Title: CoRest (REST corepressor) in Drosophila melanogaster

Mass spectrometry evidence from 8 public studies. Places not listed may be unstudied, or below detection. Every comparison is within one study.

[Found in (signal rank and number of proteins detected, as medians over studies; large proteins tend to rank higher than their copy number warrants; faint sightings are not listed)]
- preblastoderm embryo extract: rank 1600 of 2500 (1 study)
- larva: rank 2300 of 5000 (1 study)
- S2R+ cells: rank 2300 of 4200 (1 study)
- prepupa: rank 3600 of 6900 (1 study)
- head: rank 3700 of 5800 (2 studies, 3600 to 3800)

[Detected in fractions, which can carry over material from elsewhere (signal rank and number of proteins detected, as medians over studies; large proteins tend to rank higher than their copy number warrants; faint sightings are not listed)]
- ovarian somatic cells, chromatin: rank 140 of 690 (1 study)
- embryo, nucleus: rank 930 of 3600 (1 study)

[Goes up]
- Fl(2)d knockdown vs lacZ control knockdown [Drosophila S2R+ cells]: 1.6-fold (n=4)

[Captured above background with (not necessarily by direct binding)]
- anti-dCoREST pull-down vs IgG control [anti-dCoREST pull-downs from nuclear extracts of Drosophila melanogaster S2 cells]: 4100-fold (n=4)